== 60S ribosomal protein L9 (EOG090X0DNU) in Daphnia magna [A0A162SM02] ==

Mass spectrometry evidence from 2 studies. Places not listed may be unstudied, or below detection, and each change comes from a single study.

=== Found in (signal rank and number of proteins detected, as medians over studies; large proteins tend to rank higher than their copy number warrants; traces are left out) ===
• gut; no. 170 of 5000 (1 study)
• whole body; no. 250 of 4400 (1 study)
• whole organism; no. 290 of 2300 (1 study)